Title: Proteins in detergent-soluble lysate of human HCT-116 colon cancer cells across a sucrose density gradient (rows 1–253 of 3795)

HCT-116 is a human colorectal carcinoma cell line. These cells carried a non-targeting shRNA and served as the control for knockdown of ceramide synthases 4 and 5, which produce ceramides of specific acyl chain lengths. Triton X-100-soluble lysate was separated on a sucrose density gradient to resolve membrane domains and complexes, and protein amounts from the gradient fractions were combined into a single ranking.

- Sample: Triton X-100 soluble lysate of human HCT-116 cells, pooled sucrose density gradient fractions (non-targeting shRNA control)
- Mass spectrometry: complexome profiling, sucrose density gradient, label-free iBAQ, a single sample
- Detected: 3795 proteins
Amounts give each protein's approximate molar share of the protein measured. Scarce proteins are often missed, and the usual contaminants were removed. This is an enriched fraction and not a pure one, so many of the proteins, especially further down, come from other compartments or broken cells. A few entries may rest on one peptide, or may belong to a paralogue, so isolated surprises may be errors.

1. Actin, cytoplasmic 2 (ACTG1)	4.6%
2. 10 kDa heat shock protein, mitochondrial (HSPE1)	3%
3. Polyubiquitin-C (UBC)	2.7%
4. Tubulin alpha-1B chain (TUBA1B)	2.2%
5. Peptidyl-prolyl cis-trans isomerase A (PPIA)	2.1%
6. Elongation factor 1-alpha 1 (EEF1A1)	1.7%
7. Cytochrome b5 type B (CYB5B)	1.5%
8. Profilin-1 (PFN1)	1.5%
9. Galectin-1 (LGALS1)	1.4%
10. Peroxiredoxin-1 (PRDX1)	1.3%
11. Heat shock protein HSP 90-beta (HSP90AB1)	1%
12. Tubulin beta-4B chain (TUBB4B)	1%
13. Triosephosphate isomerase (TPI1)	0.96%
14. Alpha-enolase (ENO1)	0.93%
15. Thioredoxin (TXN)	0.84%
16. Eukaryotic translation initiation factor 5A-1 (EIF5A)	0.84%
17. L-lactate dehydrogenase A chain (LDHA)	0.83%
18. Perilipin-3 (PLIN3)	0.81%
19. Glyceraldehyde-3-phosphate dehydrogenase (GAPDH)	0.79%
20. Tetraspanin (CD9)	0.75%
21. Macrophage migration inhibitory factor (MIF)	0.69%
22. Nucleoside diphosphate kinase (NME1-NME2)	0.69%
23. Peptidyl-prolyl cis-trans isomerase FKBP1A (FKBP1A)	0.68%
24. Fatty acid-binding protein 5 (FABP5)	0.68%
25. Sodium/potassium-transporting ATPase subunit alpha-1 (ATP1A1)	0.67%
26. D-dopachrome decarboxylase (DDT)	0.62%
27. L-lactate dehydrogenase B chain (LDHB)	0.6%
28. GTP-binding nuclear protein Ran (RAN)	0.57%
29. High mobility group protein B1 (HMGB1)	0.56%
30. ADP/ATP translocase 2 (SLC25A5)	0.55%
31. NADH-cytochrome b5 reductase 3 (CYB5R3)	0.55%
32. Heat shock protein beta-1 (HSPB1)	0.55%
33. Heat shock cognate 71 kDa protein (HSPA8)	0.54%
34. SRA stem-loop-interacting RNA-binding protein, mitochondrial (SLIRP)	0.54%
35. Dolichyl-diphosphooligosaccharide--protein glycosyltransferase subunit DAD1 (DAD1)	0.51%
36. Rho GDP-dissociation inhibitor 1 (ARHGDIA)	0.51%
37. Non-selective voltage-gated ion channel VDAC1 (VDAC1)	0.48%
38. Caveolin-1 (CAV1)	0.47%
39. Adipogenesis regulatory factor (ADIRF)	0.46%
40. 60 kDa heat shock protein, mitochondrial (HSPD1)	0.45%
41. Sodium/potassium-transporting ATPase subunit beta-3 (ATP1B3)	0.43%
42. Non-selective voltage-gated ion channel VDAC2 (VDAC2)	0.41%
43. Small ribosomal subunit protein uS10 (RPS20)	0.4%
44. Protein transport protein Sec61 subunit beta (SEC61B)	0.39%
45. Heat shock protein HSP 90-alpha (HSP90AA1)	0.39%
46. Ras-related C3 botulinum toxin substrate 1 (RAC1)	0.38%
47. Small ubiquitin-related modifier 2 (SUMO2)	0.38%
48. Cytochrome c oxidase subunit 2 (MT-CO2)	0.36%
49. Large ribosomal subunit protein eL38 (RPL38)	0.36%
50. Pterin-4-alpha-carbinolamine dehydratase (PCBD1)	0.36%
51. Glutathione S-transferase P (GSTP1)	0.35%
52. Malate dehydrogenase, mitochondrial (MDH2)	0.35%
53. Fructose-bisphosphate aldolase A (ALDOA)	0.34%
54. Tubulin beta chain (TUBB)	0.33%
55. Thioredoxin domain-containing protein 17 (TXNDC17)	0.32%
56. Ras-related protein Rab-7a (RAB7A)	0.32%
57. Phosphoglycerate kinase 1 (PGK1)	0.32%
58. Small ribosomal subunit protein eS25 (RPS25)	0.3%
59. Keratin, type I cytoskeletal 19 (KRT19)	0.3%
60. Cysteine-rich protein 1 (CRIP1)	0.29%
61. ATP synthase F(1) complex subunit alpha, mitochondrial (ATP5F1A)	0.29%
62. Small ribosomal subunit protein eS28 (RPS28)	0.29%
63. 14-3-3 protein zeta/delta (YWHAZ)	0.29%
64. Oxygen-dependent coproporphyrinogen-III oxidase, mitochondrial (CPOX)	0.29%
65. Myosin-9 (MYH9)	0.28%
66. ATP synthase F(1) complex subunit beta, mitochondrial (ATP5F1B)	0.28%
67. Peptidyl-prolyl cis-trans isomerase B (PPIB)	0.28%
68. Prohibitin 1 (PHB1)	0.28%
69. Leucine-rich repeat-containing protein 59 (LRRC59)	0.28%
70. Cellular retinoic acid-binding protein 2 (CRABP2)	0.28%
71. Elongation factor 2 (EEF2)	0.28%
72. Sodium-coupled neutral amino acid symporter 2 (SLC38A2)	0.27%
73. ATP synthase subunit epsilon-like protein, mitochondrial (ATP5F1EP2)	0.27%
74. Prohibitin-2 (PHB2)	0.26%
75. Ras-related protein Rap-1b (RAP1B)	0.26%
76. ATP synthase F(0) complex subunit k, mitochondrial (ATP5MK)	0.25%
77. Superoxide dismutase [Cu-Zn] (SOD1)	0.25%
78. Dolichyl-diphosphooligosaccharide--protein glycosyltransferase subunit 1 (RPN1)	0.25%
79. Oligosaccharyltransferase complex subunit OSTC (OSTC)	0.25%
80. Basigin (BSG)	0.24%
81. Ubiquitin-fold modifier 1 (UFM1)	0.24%
82. TMEM256-PLSCR3 readthrough (NMD candidate) (TMEM256-PLSCR3)	0.24%
83. Phosphatidylethanolamine-binding protein 1 (PEBP1)	0.24%
84. Chloride intracellular channel protein 1 (CLIC1)	0.24%
85. ATP synthase F(1) complex subunit delta, mitochondrial (ATP5F1D)	0.23%
86. ATP synthase F(0) complex subunit g, mitochondrial (ATP5MG)	0.23%
87. 4F2 cell-surface antigen heavy chain (SLC3A2)	0.23%
88. Nuclear transport factor 2 (NUTF2)	0.23%
89. Pyruvate kinase PKM (PKM)	0.23%
90. Cofilin-1 (CFL1)	0.23%
91. Parkinson disease protein 7 (PARK7)	0.22%
92. Ras-related protein Rab-10 (RAB10)	0.22%
93. Solute carrier family 2, facilitated glucose transporter member 1 (SLC2A1)	0.22%
94. Monocarboxylate transporter 4 (SLC16A3)	0.22%
95. Stomatin-like protein 2, mitochondrial (STOML2)	0.22%
96. Endoplasmic reticulum chaperone BiP (HSPA5)	0.22%
97. U6 snRNA-associated Sm-like protein LSm6 (LSM6)	0.21%
98. Ras-related protein Rab-2A (RAB2A)	0.21%
99. Stalled ribosome sensor GCN1 (GCN1)	0.21%
100. High mobility group protein B2 (HMGB2)	0.21%
101. Poly(rC)-binding protein 2 (PCBP2)	0.2%
102. Nascent polypeptide-associated complex subunit alpha (NACA)	0.2%
103. Adenosine 5'-monophosphoramidase HINT1 (HINT1)	0.2%
104. Copper transport protein ATOX1 (ATOX1)	0.2%
105. Dolichyl-diphosphooligosaccharide--protein glycosyltransferase 48 kDa subunit (DDOST)	0.2%
106. Annexin A3 (ANXA3)	0.19%
107. Transmembrane emp24 domain-containing protein 9 (TMED9)	0.19%
108. Dolichyl-diphosphooligosaccharide--protein glycosyltransferase subunit 2 (RPN2)	0.19%
109. Glutaredoxin-1 (GLRX)	0.19%
110. Peroxiredoxin-6 (PRDX6)	0.19%
111. Interferon-induced transmembrane protein 3 (IFITM3)	0.19%
112. CD59 glycoprotein (CD59)	0.18%
113. Ragulator complex protein LAMTOR3 (LAMTOR3)	0.18%
114. Heat shock 70 kDa protein 1B (HSPA1B)	0.18%
115. Cell division control protein 42 homolog (CDC42)	0.18%
116. Rho-related GTP-binding protein RhoC (RHOC)	0.18%
117. Sodium/potassium-transporting ATPase subunit beta-1 (ATP1B1)	0.18%
118. Vesicle-associated membrane protein 3 (VAMP3)	0.18%
119. 40S ribosomal protein S21 (RPS21)	0.17%
120. Cytochrome c oxidase subunit NDUFA4 (NDUFA4)	0.17%
121. 40S ribosomal protein SA (RPSA)	0.17%
122. Transmembrane emp24 domain-containing protein 10 (TMED10)	0.17%
123. Ragulator complex protein LAMTOR4 (LAMTOR4)	0.17%
124. Galectin-3 (LGALS3)	0.17%
125. Protein kish-A (TMEM167A)	0.16%
126. Exportin-2 (CSE1L)	0.16%
127. Keratin, type I cytoskeletal 18 (KRT18)	0.16%
128. Small ribosomal subunit protein eS27 (RPS27)	0.16%
129. Malate dehydrogenase, cytoplasmic (MDH1)	0.16%
130. CDGSH iron-sulfur domain-containing protein 2 (CISD2)	0.16%
131. Beta-2-microglobulin (B2M)	0.16%
132. Ezrin (EZR)	0.16%
133. Single-stranded DNA-binding protein, mitochondrial (SSBP1)	0.15%
134. Rho-related GTP-binding protein RhoG (RHOG)	0.15%
135. Prostaglandin E synthase 3 (PTGES3)	0.15%
136. Ragulator complex protein LAMTOR2 (LAMTOR2)	0.15%
137. Calcyclin-binding protein (CACYBP)	0.15%
138. Sideroflexin-1 (SFXN1)	0.14%
139. Eukaryotic initiation factor 4A-I (EIF4A1)	0.14%
140. Very-long-chain 3-oxoacyl-CoA reductase (HSD17B12)	0.14%
141. Ubiquitin-conjugating enzyme E2 N (UBE2N)	0.14%
142. Tumor protein D52 (TPD52)	0.14%
143. Transmembrane protein 43 (TMEM43)	0.14%
144. DnaJ homolog subfamily C member 5 (DNAJC5)	0.14%
145. Erlin-2 (ERLIN2)	0.14%
146. Myotrophin (MTPN)	0.14%
147. Elongation factor Tu, mitochondrial (TUFM)	0.13%
148. Heterogeneous nuclear ribonucleoprotein K (HNRNPK)	0.13%
149. Elongation factor 1-gamma (EEF1G)	0.13%
150. Poly(rC)-binding protein 1 (PCBP1)	0.13%
151. ATP synthase F(1) complex subunit gamma, mitochondrial (ATP5F1C)	0.13%
152. Thioredoxin-related transmembrane protein 1 (TMX1)	0.13%
153. 14-3-3 protein theta (YWHAQ)	0.13%
154. Endoplasmin (HSP90B1)	0.13%
155. Proliferating cell nuclear antigen (PCNA)	0.13%
156. Activated RNA polymerase II transcriptional coactivator p15 (SUB1)	0.13%
157. MICOS complex subunit MIC13 (C19orf70)	0.13%
158. Secretory carrier-associated membrane protein 3 (SCAMP3)	0.13%
159. Myosin light polypeptide 6 (MYL6)	0.13%
160. Elongin-C (ELOC)	0.13%
161. Cullin-associated NEDD8-dissociated protein 1 (CAND1)	0.13%
162. Ras-related protein Rab-6A (RAB6A)	0.12%
163. Creatine kinase B-type (CKB)	0.12%
164. Neutral alpha-glucosidase AB (GANAB)	0.12%
165. ADP-ribosylation factor-like protein 1 (ARL1)	0.12%
166. Small ribosomal subunit protein RACK1 (RACK1)	0.12%
167. Transferrin receptor protein 1 (TFRC)	0.12%
168. Transmembrane emp24 domain-containing protein 7 (TMED7)	0.12%
169. Protein Hikeshi (HIKESHI)	0.12%
170. Pyrroline-5-carboxylate reductase 1, mitochondrial (PYCR1)	0.12%
171. Mitochondrial carrier homolog 2 (MTCH2)	0.12%
172. Epithelial cell adhesion molecule (EPCAM)	0.12%
173. Large neutral amino acids transporter small subunit 1 (SLC7A5)	0.11%
174. Annexin A2 (ANXA2)	0.11%
175. Costars family protein ABRACL (ABRACL)	0.11%
176. Translocon-associated protein subunit delta (SSR4)	0.11%
177. Signal peptidase complex subunit 3 (SPCS3)	0.11%
178. Monocarboxylate transporter 1 (SLC16A1)	0.11%
179. Guanine nucleotide-binding protein G(I)/G(S)/G(T) subunit beta-1 (GNB1)	0.11%
180. Proteolipid protein 2 (PLP2)	0.11%
181. Ragulator complex protein LAMTOR5 (LAMTOR5)	0.11%
182. DNA-dependent protein kinase catalytic subunit (PRKDC)	0.11%
183. Solute carrier family 25 member 3 (SLC25A3)	0.11%
184. Protein S100-A11 (S100A11)	0.11%
185. Adipocyte plasma membrane-associated protein (APMAP)	0.11%
186. Cytochrome c oxidase assembly protein COX20, mitochondrial (COX20)	0.11%
187. Small ribosomal subunit protein uS3 (RPS3)	0.11%
188. ADP-ribosylation factor 4 (ARF4)	0.11%
189. ADP-ribosylation factor 1 (ARF1)	0.11%
190. Multifunctional methyltransferase subunit TRM112-like protein (TRMT112)	0.11%
191. Mannose-P-dolichol utilization defect 1 protein (MPDU1)	0.11%
192. CD44 antigen (CD44)	0.1%
193. Protein YIPF5 (YIPF5)	0.1%
194. Guanine nucleotide-binding protein G(I)/G(S)/G(T) subunit beta-2 (GNB2)	0.1%
195. Cysteine-rich and transmembrane domain-containing protein 1 (CYSTM1)	0.1%
196. Cytochrome c oxidase subunit 7A2, mitochondrial (COX7A2)	0.1%
197. Aspartate aminotransferase, cytoplasmic (GOT1)	0.1%
198. NEDD8-MDP1 readthrough (NEDD8-MDP1)	0.099%
199. Tumor protein D54 (TPD52L2)	0.098%
200. Dynein light chain roadblock-type 1 (DYNLRB1)	0.098%
201. Calreticulin (CALR)	0.097%
202. Platelet-activating factor acetylhydrolase IB subunit alpha2 (PAFAH1B2)	0.096%
203. Vesicular integral-membrane protein VIP36 (LMAN2)	0.096%
204. Thioredoxin-dependent peroxide reductase, mitochondrial (PRDX3)	0.094%
205. Retinol dehydrogenase 11 (RDH11)	0.094%
206. Ras-related protein Rap-2b (RAP2B)	0.093%
207. Ragulator complex protein LAMTOR1 (LAMTOR1)	0.093%
208. ATP synthase peripheral stalk subunit OSCP, mitochondrial (ATP5PO)	0.092%
209. NAD(P)H dehydrogenase [quinone] 1 (NQO1)	0.09%
210. Caveolin-2 (CAV2)	0.089%
211. Tetraspanin (CD81)	0.089%
212. Non-selective voltage-gated ion channel VDAC3 (VDAC3)	0.089%
213. Cytochrome b-c1 complex subunit 2, mitochondrial (UQCRC2)	0.089%
214. Ras-related protein Rab-5C (RAB5C)	0.088%
215. 2-iminobutanoate/2-iminopropanoate deaminase (RIDA)	0.087%
216. U6 snRNA-associated Sm-like protein LSm2 (LSM2)	0.086%
217. Replication protein A 14 kDa subunit (RPA3)	0.086%
218. Protein transport protein Sec61 subunit alpha isoform 1 (SEC61A1)	0.086%
219. Synaptogyrin-2 (SYNGR2)	0.084%
220. Ras-related protein Rab-11B (RAB11B)	0.084%
221. Flavin reductase (NADPH) (BLVRB)	0.083%
222. D-3-phosphoglycerate dehydrogenase (PHGDH)	0.082%
223. Synaptic vesicle membrane protein VAT-1 homolog (VAT1)	0.082%
224. HLA class I histocompatibility antigen, B alpha chain (HLA-B)	0.082%
225. Acylphosphatase-1 (ACYP1)	0.082%
226. ADP-ribosylation factor-like protein 8A (ARL8A)	0.082%
227. Erlin-1 (ERLIN1)	0.082%
228. Adenine phosphoribosyltransferase (APRT)	0.08%
229. Peroxiredoxin-2 (PRDX2)	0.08%
230. Aspartate aminotransferase, mitochondrial (GOT2)	0.08%
231. Peroxiredoxin-5, mitochondrial (PRDX5)	0.079%
232. Fascin (FSCN1)	0.079%
233. Sarcoplasmic/endoplasmic reticulum calcium ATPase 2 (ATP2A2)	0.078%
234. Profilin (PFN2)	0.078%
235. Exportin-1 (XPO1)	0.078%
236. ATP synthase F(0) complex subunit a (MT-ATP6)	0.077%
237. Vesicle-associated membrane protein-associated protein A (VAPA)	0.077%
238. Secretory carrier-associated membrane protein 2 (SCAMP2)	0.077%
239. ATP-dependent 6-phosphofructokinase, platelet type (PFKP)	0.077%
240. SYNJ2BP-COX16 readthrough (SYNJ2BP-COX16)	0.076%
241. Protein SET (SET)	0.075%
242. Transmembrane protein 33 (TMEM33)	0.075%
243. Very-long-chain enoyl-CoA reductase (TECR)	0.075%
244. Calnexin (CANX)	0.074%
245. F-actin-capping protein subunit alpha-1 (CAPZA1)	0.074%
246. PEST proteolytic signal-containing nuclear protein (PCNP)	0.074%
247. Acidic leucine-rich nuclear phosphoprotein 32 family member B (ANP32B)	0.074%
248. HCG2044781 (PEDS1-UBE2V1)	0.074%
249. Ras-related protein Rab-1B (RAB1B)	0.073%
250. Malectin (MLEC)	0.073%
251. Actin, alpha cardiac muscle 1 (ACTC1)	0.072%
252. Phosphatidylinositol transfer protein beta isoform (PITPNB)	0.072%
253. Protein FAM3C (FAM3C)	0.072%

Cytoskeletal, chaperone and glycolytic proteins dominate the top, alongside membrane proteins such as caveolin-1, the Na+/K+-ATPase, CD9 and VDACs that are expected in detergent-solubilized membranes. The ranking reflects the gradient fractions that were measured, so it may not match a whole-cell proteome exactly.